# Sus scrofa CD63 molecule (CD63)

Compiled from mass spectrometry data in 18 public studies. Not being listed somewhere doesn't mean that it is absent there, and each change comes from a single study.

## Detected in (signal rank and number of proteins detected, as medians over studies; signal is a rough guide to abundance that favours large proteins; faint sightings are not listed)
cecum	no. 450 of 3500 (1 study)
pituitary gland	no. 970 of 6400 (1 study)
endometrium	no. 880 of 5100 (1 study)
sperm	no. 520 of 1800 (1 study)
IPEC-J2 cells	no. 580 of 2000 (1 study)
granulosa cells	no. 740 of 3100 (1 study)
anterior pituitary cells	no. 1100 of 6400 (1 study)
proximal colon	no. 910 of 3500 (1 study)
IPEC-J2 cells (Sus scrofa with Salmonella enterica)	no. 700 of 2100 (1 study)
stomach fundus	no. 820 of 2400 (1 study)
lung	no. 1400 of 6100 (1 study)
duodenum	no. 1400 of 3500 (1 study)
pancreas	no. 2000 of 6500 (2 studies, 1100 to 2800)
peripheral blood mononuclear cells	no. 1500 of 2800 (1 study)
stomach pylorus	no. 1600 of 3000 (1 study)
longissimus dorsi muscle	no. 2200 of 5100 (1 study)
ileum	no. 1800 of 3300 (1 study)
pancreatic ductal organoids	no. 2800 of 8300 (1 study)
distal colon	no. 2200 of 3200 (1 study)
left atrium	no. 3400 of 5200 (1 study)

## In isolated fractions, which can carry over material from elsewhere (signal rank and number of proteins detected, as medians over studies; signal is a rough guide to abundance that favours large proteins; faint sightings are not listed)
gastric parietal cells, tubulovesicles	no. 200 of 2400 (1 study)
gastric parietal cells, stimulation-associated vesicles	no. 240 of 2400 (1 study)
seminal plasma, extracellular vesicles	no. 320 of 1800 (1 study)
small intestine, extracellular matrix	no. 210 of 700 (1 study)

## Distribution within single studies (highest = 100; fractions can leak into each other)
proximal colon 100, distal colon 83, jejunum 48

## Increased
240 days vs 60 days of age, in backfat of Ningxiang barrow pigs: 1.6x (n=3)
360 days vs 60 days of age, in backfat of Ningxiang barrow pigs: 1.4x (n=3)

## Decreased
6 months vs 0 months old, large-body Lijiang pigs, in longissimus dorsi muscle of large-body Lijiang pigs: 8.1x (n=3)
6 months vs 0 months old, small-body Lijiang pigs, in longissimus dorsi muscle of small-body Lijiang pigs: 5.4x (n=3)

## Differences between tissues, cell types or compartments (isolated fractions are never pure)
jejunum vs proximal colon, in gastrointestinal mucus of adult pig: 2x lower (n=3)